== ZMO1859 Carbohydrate-selective porin OprB, Zymomonas mobilis ==

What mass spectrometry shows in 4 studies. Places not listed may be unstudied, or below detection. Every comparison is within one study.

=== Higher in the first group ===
• cellobiose-adapted growth vs glucose growth [cell pellets of Zymomonas mobilis ZM4 expressing Caulobacter crescentus glycosyl hydrolase GH3]: 5-fold (n=3)
• sucrose-adapted growth vs glucose growth [cell pellets of Zymomonas mobilis ZM4 expressing Caulobacter crescentus glycosyl hydrolase GH3]: 4.4-fold (n=3)
• cellobiose-adapted growth vs glucose growth [extracellular fraction (culture supernatant) of Zymomonas mobilis ZM4 expressing Caulobacter crescentus glycosyl hydrolase GH3]: 5.1-fold (n=3)
• sucrose-adapted growth vs glucose growth [extracellular fraction (culture supernatant) of Zymomonas mobilis ZM4 expressing Caulobacter crescentus glycosyl hydrolase GH3]: 5.7-fold (n=3)
• minimal vs rich medium, anaerobic, stationary phase [Zymomonas mobilis ZM4 cells grown in minimal medium with glucose vs Zymomonas mobilis ZM4 cells grown in rich medium with glucose]: 2.2-fold (n=3)
• 0.1 M isobutanol vs untreated minimal medium [Zymomonas mobilis ZM4 cultures grown anaerobically]: 3-fold (n=4)
• 0.15 M isobutanol vs untreated minimal medium [Zymomonas mobilis ZM4 cultures grown anaerobically]: 1.7-fold (n=4)

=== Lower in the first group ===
• aerobic vs anaerobic growth, rich medium, stationary phase [Zymomonas mobilis ZM4 cells grown in rich medium with glucose]: 1.7-fold (n=3)
• ammonium-limited shift to N2 fixation (2 h) vs ammonium-replete control at 2 h [anaerobic minimal-medium cultures of Zymomonas mobilis ZM4 grown on glucose]: 1.6-fold (n=2)